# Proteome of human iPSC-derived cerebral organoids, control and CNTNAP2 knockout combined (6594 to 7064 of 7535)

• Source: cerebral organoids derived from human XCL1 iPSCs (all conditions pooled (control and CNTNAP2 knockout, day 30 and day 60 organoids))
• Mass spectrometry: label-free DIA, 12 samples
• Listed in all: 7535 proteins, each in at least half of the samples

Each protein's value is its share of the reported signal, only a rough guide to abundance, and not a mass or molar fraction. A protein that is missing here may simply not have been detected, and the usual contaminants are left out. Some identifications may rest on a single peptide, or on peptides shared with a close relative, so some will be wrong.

| gene | protein id | amount (ppm) |
| --- | --- | --- |
| ATRAID | Q6UW56 | 3.2 |
| GFRA1 | P56159 | 3.2 |
| DDX31 | Q9H8H2 | 3.2 |
| HRC | P23327 | 3.2 |
| ZNF652 | Q9Y2D9 | 3.2 |
| PDE3A | Q14432 | 3.2 |
| GCC2 | Q8IWJ2 | 3.2 |
| USP42 | Q9H9J4 | 3.2 |
| CUL9 | Q8IWT3 | 3.2 |
| ENPEP | Q07075 | 3.2 |
| MELTF | P08582 | 3.2 |
| WFIKKN2 | Q8TEU8 | 3.2 |
| JCAD | Q9P266 | 3.1 |
| P | P | 3.1 |
| MRPS18C | Q9Y3D5 | 3.1 |
| CDCA5 | Q96FF9 | 3.1 |
| TBC1D20 | Q96BZ9 | 3.1 |
| NGRN | Q9NPE2 | 3.1 |
| ARHGEF6 | Q15052 | 3.1 |
| LOXL2 | Q9Y4K0 | 3.1 |
| KDELR1 | P24390 | 3.1 |
| ABCC4 | O15439 | 3.1 |
| ITGB5 | P18084 | 3.1 |
| POLR3K | Q9Y2Y1 | 3.1 |
| ECHDC2 | Q86YB7 | 3.1 |
| KCTD21 | Q4G0X4 | 3.1 |
| AGO4 | Q9HCK5 | 3.1 |
| STXBP4 | Q6ZWJ1 | 3.1 |
| PLEKHJ1 | Q9NW61 | 3.1 |
| CLCN4 | P51793 | 3.1 |
| TRNAU1AP | Q9NX07 | 3.1 |
| ABCB8 | Q9NUT2 | 3.1 |
| PNMA2 | Q9UL42 | 3.1 |
| PLEKHG3 | A1L390 | 3.1 |
| IFT52 | Q9Y366 | 3.1 |
| CRADD | P78560 | 3.1 |
| LOX | P28300 | 3.1 |
| MAP2K3 | P46734 | 3.1 |
| HACE1 | Q8IYU2 | 3.1 |
| OSBPL6 | Q9BZF3 | 3.1 |
| IFT57 | Q9NWB7 | 3.1 |
| KMT5C | Q86Y97 | 3.1 |
| SLC38A10 | Q9HBR0 | 3.1 |
| TK1 | P04183 | 3.1 |
| ANAPC5 | Q9UJX4 | 3.1 |
| NCOA3 | Q9Y6Q9 | 3.1 |
| SPG11 | Q96JI7 | 3.1 |
| RPS6KB2 | Q9UBS0 | 3.1 |
| RRP36 | Q96EU6 | 3.1 |
| PLCL1 | Q15111 | 3.1 |
| GNB1L | Q9BYB4 | 3.1 |
| THADA | Q6YHU6 | 3 |
| MAP7D2 | Q96T17 | 3 |
| DENND11 | A4D1U4 | 3 |
| CCDC117 | Q8IWD4 | 3 |
| MYOM2 | P54296 | 3 |
| PFKFB3 | Q16875 | 3 |
| SPATA5L1 | SPATA5L1 | 3 |
| LYSMD1 | Q96S90 | 3 |
| CWC25 | Q9NXE8 | 3 |
| SYNGAP1 | Q96PV0 | 3 |
| MOB3B | Q86TA1 | 3 |
| CCNH | P51946 | 3 |
| SFXN5 | Q8TD22 | 3 |
| RPP25 | Q9BUL9 | 3 |
| GFER | P55789 | 3 |
| ECSIT | Q9BQ95 | 3 |
| CNTNAP5 | Q8WYK1 | 3 |
| SPNS1 | Q9H2V7 | 3 |
| PYROXD2 | Q8N2H3 | 3 |
| TERF1 | P54274 | 3 |
| UAP1L1 | Q3KQV9 | 3 |
| RHPN2 | Q8IUC4 | 3 |
| ITM2B | Q9Y287 | 3 |
| MAPKAPK5 | Q8IW41 | 3 |
| CNIH2 | Q6PI25 | 3 |
| EML3 | Q32P44 | 3 |
| KIF14 | Q15058 | 3 |
| MRPL57 | Q9BQC6 | 3 |
| RPP25L | Q8N5L8 | 3 |
| COQ7 | Q99807 | 3 |
| HGF | P14210 | 3 |
| STIM2 | Q9P246 | 3 |
| WNT7A | O00755 | 3 |
| RASA3 | Q14644 | 3 |
| ADAP1 | O75689 | 3 |
| ZNF706 | Q9Y5V0 | 3 |
| CLCN5 | P51795 | 2.9 |
| EPHA5 | P54756 | 2.9 |
| PTEN | P60484 | 2.9 |
| RP9 | Q8TA86 | 2.9 |
| FAT1 | Q14517 | 2.9 |
| SQOR | Q9Y6N5 | 2.9 |
| STON2 | Q8WXE9 | 2.9 |
| PMS1 | P54277 | 2.9 |
| ARL6 | Q9H0F7 | 2.9 |
| IFT80 | Q9P2H3 | 2.9 |
| ARHGAP23 | Q9P227 | 2.9 |
| LRIF1 | Q5T3J3 | 2.9 |
| CAMKMT | Q7Z624 | 2.9 |
| SCUBE3 | Q8IX30 | 2.9 |
| TCF7L2 | Q9NQB0 | 2.9 |
| DALRD3 | Q5D0E6 | 2.9 |
| CENPVL3 | A0A0U1RRI6 | 2.9 |
| OBI1 | Q5W0B1 | 2.9 |
| AK6 | Q9Y3D8 | 2.9 |
| LMO4 | P61968 | 2.8 |
| PXYLP1 | Q8TE99 | 2.8 |
| C2orf72 | A6NCS6 | 2.8 |
| TANGO6 | Q9C0B7 | 2.8 |
| NR2E1 | Q9Y466 | 2.8 |
| GPATCH1 | Q9BRR8 | 2.8 |
| PTGS1 | P23219 | 2.8 |
| GABBR1 | Q9UBS5 | 2.8 |
| CDIN1 | Q9Y2V0 | 2.8 |
| CTNNAL1 | Q9UBT7 | 2.8 |
| PMM1 | Q92871 | 2.8 |
| PTPRJ | Q12913 | 2.8 |
| CCDC28B | Q9BUN5 | 2.8 |
| FBLIM1 | Q8WUP2 | 2.8 |
| AMACR | Q9UHK6 | 2.8 |
| FBXL20 | Q96IG2 | 2.8 |
| SECISBP2 | Q96T21 | 2.8 |
| PEX1 | O43933 | 2.8 |
| LIN37 | Q96GY3 | 2.8 |
| ATG13 | O75143 | 2.8 |
| KDM8 | Q8N371 | 2.8 |
| CAVIN4 | Q5BKX8 | 2.8 |
| GHDC | Q8N2G8 | 2.8 |
| KANSL3 | Q9P2N6 | 2.8 |
| RFTN2 | Q52LD8 | 2.8 |
| ZNF865 | P0CJ78 | 2.8 |
| YBEY | P58557 | 2.8 |
| TIMMDC1 | Q9NPL8 | 2.8 |
| MCUR1 | Q96AQ8 | 2.8 |
| SMAD1 | Q15797 | 2.8 |
| POLR3E | Q9NVU0 | 2.8 |
| KNSTRN | Q9Y448 | 2.8 |
| PNMA8A | Q86V59 | 2.8 |
| MRPS35 | P82673 | 2.8 |
| ST6GALNAC3 | Q8NDV1 | 2.8 |
| DPF1 | Q92782 | 2.8 |
| RTL8C | RTL8C | 2.8 |
| DNAJB9 | Q9UBS3 | 2.8 |
| DTNBP1 | Q96EV8 | 2.8 |
| SIL1 | Q9H173 | 2.8 |
| DXO | O77932 | 2.8 |
| NAF1 | Q96HR8 | 2.8 |
| UBA7 | P41226 | 2.8 |
| MTHFSD | Q2M296 | 2.8 |
| TGS1 | Q96RS0 | 2.8 |
| FCF1 | Q9Y324 | 2.7 |
| HOOK1 | Q9UJC3 | 2.7 |
| KIF13A | Q9H1H9 | 2.7 |
| FAM53C | Q9NYF3 | 2.7 |
| RAB11FIP5 | Q9BXF6 | 2.7 |
| MANEA | Q5SRI9 | 2.7 |
| SENP7 | Q9BQF6 | 2.7 |
| ADAL | ADAL | 2.7 |
| SPOCK1 | Q08629 | 2.7 |
| FMN2 | Q9NZ56 | 2.7 |
| BCLAF3 | A2AJT9 | 2.7 |
| DOP1B | Q9Y3R5 | 2.7 |
| UEVLD | Q8IX04 | 2.7 |
| SH2D3C | Q8N5H7 | 2.7 |
| DNAL1 | Q4LDG9 | 2.7 |
| PIGO | Q8TEQ8 | 2.7 |
| TTC9B | Q8N6N2 | 2.7 |
| DROSHA | Q9NRR4 | 2.7 |
| PLCD3 | Q8N3E9 | 2.7 |
| ESS2 | Q96DF8 | 2.7 |
| IFT46 | Q9NQC8 | 2.7 |
| EFR3A | Q14156 | 2.7 |
| NCAPH2 | Q6IBW4 | 2.7 |
| TYW1 | Q9NV66 | 2.7 |
| GALNT16 | Q8N428 | 2.7 |
| PARVB | Q9HBI1 | 2.7 |
| CD2AP | Q9Y5K6 | 2.7 |
| TMEM101 | Q96IK0 | 2.7 |
| FBN3 | Q75N90 | 2.7 |
| KIF3C | O14782 | 2.7 |
| OSBPL5 | Q9H0X9 | 2.7 |
| ZNF69 | Q9UC07 | 2.7 |
| UBR2 | Q8IWV8 | 2.7 |
| SYNE3 | Q6ZMZ3 | 2.7 |
| SKP2 | Q13309 | 2.7 |
| FMNL3 | Q8IVF7 | 2.6 |
| WASHC2A | Q641Q2 | 2.6 |
| FAM120C | Q9NX05 | 2.6 |
| PKP4 | Q99569 | 2.6 |
| TGOLN2 | O43493 | 2.6 |
| SPATA31C1 | P0DKV0 | 2.6 |
| AFTPH | Q6ULP2 | 2.6 |
| USF1 | P22415 | 2.6 |
| ADSS1 | Q8N142 | 2.6 |
| WNT4 | P56705 | 2.6 |
| LENG1 | Q96BZ8 | 2.6 |
| MAP7 | Q14244 | 2.6 |
| NYNRIN | Q9P2P1 | 2.6 |
| CLIP3 | Q96DZ5 | 2.6 |
| SERGEF | Q9UGK8 | 2.6 |
| METRNL | Q641Q3 | 2.6 |
| ZNF445 | P59923 | 2.6 |
| TIMM8A | O60220 | 2.6 |
| COX6A1 | P12074 | 2.6 |
| SEMA3F | Q13275 | 2.6 |
| WDR35 | Q9P2L0 | 2.6 |
| KRT20 | P35900 | 2.6 |
| SOX6 | P35712 | 2.6 |
| PSMG4 | Q5JS54 | 2.6 |
| DENND5B | Q6ZUT9 | 2.6 |
| BAP1 | Q92560 | 2.6 |
| CHGA | P10645 | 2.6 |
| RECK | O95980 | 2.6 |
| FBXW11 | Q9UKB1 | 2.6 |
| CNTNAP2 | Q9UHC6 | 2.6 |
| NAB1 | Q13506 | 2.6 |
| PSEN1 | P49768 | 2.6 |
| C12orf45 | C12orf45 | 2.5 |
| NDEL1 | Q9GZM8 | 2.5 |
| NCAPG2 | Q86XI2 | 2.5 |
| TAX1BP1 | Q86VP1 | 2.5 |
| CELF5 | Q8N6W0 | 2.5 |
| CDH1 | P12830 | 2.5 |
| COL23A1 | Q86Y22 | 2.5 |
| ARFGEF3 | Q5TH69 | 2.5 |
| SULF2 | Q8IWU5 | 2.5 |
| PLPPR1 | Q8TBJ4 | 2.5 |
| ZNF451 | Q9Y4E5 | 2.5 |
| PCTP | Q9UKL6 | 2.5 |
| LARP4 | Q71RC2 | 2.5 |
| FOXP4 | Q8IVH2 | 2.5 |
| B4GALNT4 | Q76KP1 | 2.5 |
| COLGALT2 | Q8IYK4 | 2.5 |
| BBS4 | Q96RK4 | 2.5 |
| SLC16A10 | Q8TF71 | 2.5 |
| SLC5A6 | Q9Y289 | 2.5 |
| RCBTB2 | O95199 | 2.5 |
| PLEKHA2 | Q9HB19 | 2.5 |
| RBCK1 | Q9BYM8 | 2.5 |
| ANAPC10 | Q9UM13 | 2.5 |
| C1orf122 | Q6ZSJ8 | 2.5 |
| KLF5 | Q13887 | 2.5 |
| SLC6A6 | P31641 | 2.5 |
| RBM45 | Q8IUH3 | 2.5 |
| EFNA3 | P52797 | 2.5 |
| POLR3D | P05423 | 2.5 |
| ATP7B | P35670 | 2.5 |
| TRIM4 | Q9C037 | 2.5 |
| PYGO1 | Q9Y3Y4 | 2.5 |
| BRD9 | Q9H8M2 | 2.5 |
| LCMT2 | O60294 | 2.5 |
| SELENOM | Q8WWX9 | 2.5 |
| ZNF738 | Q8NE65 | 2.5 |
| MFSD1 | Q9H3U5 | 2.4 |
| HDAC7 | Q8WUI4 | 2.4 |
| WWOX | Q9NZC7 | 2.4 |
| CENPK | Q9BS16 | 2.4 |
| C18orf32 | Q8TCD1 | 2.4 |
| GPAT3 | Q53EU6 | 2.4 |
| FBXL16 | Q8N461 | 2.4 |
| KLHL26 | Q53HC5 | 2.4 |
| DTNB | O60941 | 2.4 |
| NSRP1 | Q9H0G5 | 2.4 |
| TNRC6C | Q9HCJ0 | 2.4 |
| GAS2 | O43903 | 2.4 |
| MT-CYB | P00156 | 2.4 |
| ZNF8 | P17098 | 2.4 |
| FBXO3 | Q9UK99 | 2.4 |
| HEPH | Q9BQS7 | 2.4 |
| C1QTNF5 | Q9BXJ0 | 2.4 |
| TNRC6A | Q8NDV7 | 2.4 |
| ARSK | Q6UWY0 | 2.4 |
| FARP2 | O94887 | 2.4 |
| PNCK | Q6P2M8 | 2.4 |
| SETD2 | Q9BYW2 | 2.4 |
| PLEKHG1 | Q9ULL1 | 2.4 |
| STMN3 | Q9NZ72 | 2.4 |
| CSNK1G2 | P78368 | 2.4 |
| P2RX4 | Q99571 | 2.4 |
| KTI12 | Q96EK9 | 2.4 |
| PHF21B | Q96EK2 | 2.4 |
| BOD1 | Q96IK1 | 2.4 |
| HDDC3 | Q8N4P3 | 2.4 |
| AJUBA | Q96IF1 | 2.4 |
| MAPK10 | P53779 | 2.4 |
| MT-ND5 | P03915 | 2.4 |
| RIT1 | Q92963 | 2.4 |
| MED6 | O75586 | 2.4 |
| FAM219A | Q8IW50 | 2.3 |
| UBL7 | Q96S82 | 2.3 |
| FZD3 | Q9NPG1 | 2.3 |
| DEAF1 | O75398 | 2.3 |
| GORASP1 | Q9BQQ3 | 2.3 |
| CREB5 | Q02930 | 2.3 |
| NAA80 | Q93015 | 2.3 |
| CDK19 | Q9BWU1 | 2.3 |
| RIOX2 | Q8IUF8 | 2.3 |
| NEU3 | Q9UQ49 | 2.3 |
| EBF1 | Q9UH73 | 2.3 |
| TMEM132C | Q8N3T6 | 2.3 |
| SBNO1 | A3KN83 | 2.3 |
| DOK1 | Q99704 | 2.3 |
| BAK1 | Q16611 | 2.3 |
| KAT6A | Q92794 | 2.3 |
| RETSAT | Q6NUM9 | 2.3 |
| RBM47 | A0AV96 | 2.3 |
| GUCY1A1 | Q02108 | 2.3 |
| RDH10 | Q8IZV5 | 2.3 |
| FARS2 | O95363 | 2.3 |
| PCDH17 | O14917 | 2.3 |
| DIEXF | DIEXF | 2.3 |
| WNT7B | P56706 | 2.3 |
| L1RE1 | Q9UN81 | 2.3 |
| SENP8 | Q96LD8 | 2.3 |
| MMADHC | Q9H3L0 | 2.3 |
| PIGBOS1 | A0A0B4J2F0 | 2.3 |
| TMCC2 | O75069 | 2.3 |
| PKIA | P61925 | 2.3 |
| ZNF281 | Q9Y2X9 | 2.3 |
| HEXIM2 | Q96MH2 | 2.3 |
| PLXDC2 | Q6UX71 | 2.3 |
| DAB2 | P98082 | 2.3 |
| PIMREG | Q9BSJ6 | 2.3 |
| USP16 | Q9Y5T5 | 2.3 |
| KEAP1 | Q14145 | 2.2 |
| NFRKB | Q6P4R8 | 2.2 |
| SLC25A44 | Q96H78 | 2.2 |
| ABCA3 | Q99758 | 2.2 |
| LSR | Q86X29 | 2.2 |
| NDUFAF1 | Q9Y375 | 2.2 |
| CNEP1R1 | Q8N9A8 | 2.2 |
| FGFR2 | P21802 | 2.2 |
| CAMK1 | Q14012 | 2.2 |
| SSH2 | Q76I76 | 2.2 |
| LETMD1 | Q6P1Q0 | 2.2 |
| ZHX2 | Q9Y6X8 | 2.2 |
| ARHGAP39 | Q9C0H5 | 2.2 |
| KCTD1 | Q719H9 | 2.2 |
| PIAS1 | O75925 | 2.2 |
| SS18L1 | O75177 | 2.2 |
| ITPRID2 | P28290 | 2.2 |
| NRN1 | Q9NPD7 | 2.2 |
| STC2 | O76061 | 2.2 |
| NAA16 | Q6N069 | 2.2 |
| DCUN1D3 | Q8IWE4 | 2.2 |
| SLC17A5 | Q9NRA2 | 2.2 |
| IRAK4 | Q9NWZ3 | 2.2 |
| POP7 | O75817 | 2.2 |
| CERS4 | Q9HA82 | 2.2 |
| PRKX | P51817 | 2.2 |
| MUL1 | Q969V5 | 2.2 |
| ZNF330 | Q9Y3S2 | 2.2 |
| COMMD6 | Q7Z4G1 | 2.2 |
| CES1 | P23141 | 2.2 |
| RUNDC3B | Q96NL0 | 2.2 |
| NRDE2 | Q9H7Z3 | 2.2 |
| KLHL3 | Q9UH77 | 2.2 |
| PARP14 | Q460N5 | 2.1 |
| TMCC3 | Q9ULS5 | 2.1 |
| SLC38A1 | Q9H2H9 | 2.1 |
| PDCD2 | Q16342 | 2.1 |
| CRTC3 | Q6UUV7 | 2.1 |
| TACC1 | O75410 | 2.1 |
| DDIT4 | Q9NX09 | 2.1 |
| UQCRH | P07919 | 2.1 |
| SUCO | Q9UBS9 | 2.1 |
| PGAP4 | Q9BRR3 | 2.1 |
| POLR2F | P61218 | 2.1 |
| XIRP2 | A4UGR9 | 2.1 |
| PRAG1 | Q86YV5 | 2.1 |
| GDF11 | O95390 | 2.1 |
| SLC35E2B | P0CK96 | 2.1 |
| DYNC1I1 | O14576 | 2.1 |
| FRS2 | Q8WU20 | 2.1 |
| CDK5RAP1 | Q96SZ6 | 2.1 |
| RIOK2 | Q9BVS4 | 2.1 |
| ZNF423 | Q2M1K9 | 2.1 |
| PICK1 | Q9NRD5 | 2.1 |
| FRMD8 | Q9BZ67 | 2.1 |
| SLC25A40 | Q8TBP6 | 2.1 |
| JMJD7 | P0C870 | 2.1 |
| GTF2H5 | Q6ZYL4 | 2.1 |
| SCN3B | Q9NY72 | 2.1 |
| MAGI3 | Q5TCQ9 | 2.1 |
| PTOV1 | Q86YD1 | 2.1 |
| PGGHG | Q32M88 | 2.1 |
| TP53INP2 | Q8IXH6 | 2.1 |
| BDNF | P23560 | 2.1 |
| LGALS8 | O00214 | 2.1 |
| ZBED8 | ZBED8 | 2.1 |
| SULT1E1 | P49888 | 2.1 |
| XPA | P23025 | 2.1 |
| SYNM | O15061 | 2.1 |
| REEP4 | Q9H6H4 | 2.1 |
| YPEL5 | P62699 | 2.1 |
| ANAPC16 | Q96DE5 | 2.1 |
| CHRDL1 | Q9BU40 | 2.1 |
| SH2B1 | Q9NRF2 | 2.1 |
| OSBPL10 | Q9BXB5 | 2.1 |
| DNAJB14 | Q8TBM8 | 2.1 |
| GAD2 | Q05329 | 2.1 |
| KLHL7 | Q8IXQ5 | 2.1 |
| C5orf22 | Q49AR2 | 2.1 |
| COQ3 | Q9NZJ6 | 2.1 |
| WDR59 | Q6PJI9 | 2 |
| NHSL2 | Q5HYW2 | 2 |
| RARRES2 | Q99969 | 2 |
| TAF8 | Q7Z7C8 | 2 |
| MON1B | Q7L1V2 | 2 |
| ADAMTS1 | Q9UHI8 | 2 |
| ACTR5 | Q9H9F9 | 2 |
| RIC8B | Q9NVN3 | 2 |
| ZNF644 | Q9H582 | 2 |
| PPP1R12B | O60237 | 2 |
| PHLPP1 | O60346 | 2 |
| XIRP1 | Q702N8 | 2 |
| AXL | P30530 | 2 |
| GEMIN8 | Q9NWZ8 | 2 |
| GPR50 | Q13585 | 2 |
| HOMER1 | Q86YM7 | 2 |
| CHN2 | P52757 | 2 |
| PORCN | Q9H237 | 2 |
| SMCR8 | Q8TEV9 | 2 |
| TPRG1L | Q5T0D9 | 2 |
| LGMN | Q99538 | 2 |
| JAK1 | P23458 | 2 |
| ALG3 | Q92685 | 2 |
| SLC25A21 | Q9BQT8 | 2 |
| RAPGEF6 | Q8TEU7 | 2 |
| PDE4D | Q08499 | 2 |
| NEK3 | P51956 | 2 |
| MBOAT2 | Q6ZWT7 | 2 |
| OCLN | Q16625 | 2 |
| F2R | P25116 | 2 |
| ADCY6 | O43306 | 2 |
| SMG7 | Q92540 | 2 |
| SLC20A2 | Q08357 | 2 |
| RMC1 | Q96DM3 | 2 |
| DEPDC5 | O75140 | 2 |
| IDS | P22304 | 1.9 |
| IRS1 | P35568 | 1.9 |
| PAFAH2 | Q99487 | 1.9 |
| ABRAXAS1 | Q6UWZ7 | 1.9 |
| SP9 | P0CG40 | 1.9 |
| CPT1A | P50416 | 1.9 |
| ENPP4 | Q9Y6X5 | 1.9 |
| MLF1 | P58340 | 1.9 |
| CLK2 | P49760 | 1.9 |
| DNAJC21 | Q5F1R6 | 1.9 |
| SPINT2 | O43291 | 1.9 |
| KMT2E | Q8IZD2 | 1.9 |
| NPTXR | O95502 | 1.9 |
| DMRTA2 | Q96SC8 | 1.9 |
| GNB5 | O14775 | 1.9 |
| NFKBIE | O00221 | 1.9 |
| MTM1 | Q13496 | 1.9 |
| ILDR2 | Q71H61 | 1.9 |
| CDIP1 | Q9H305 | 1.9 |
| POGK | Q9P215 | 1.9 |
| CSDC2 | Q9Y534 | 1.9 |
| FAM221A | A4D161 | 1.9 |
| MAL2 | Q969L2 | 1.9 |
| ANGEL2 | Q5VTE6 | 1.9 |
| KIAA1191 | Q96A73 | 1.9 |
| PCDH10 | Q9P2E7 | 1.9 |
| RNF169 | Q8NCN4 | 1.9 |
| ABCA2 | Q9BZC7 | 1.9 |
| DDX59 | Q5T1V6 | 1.9 |
| SLC38A2 | Q96QD8 | 1.9 |
| SEMA6D | Q8NFY4 | 1.9 |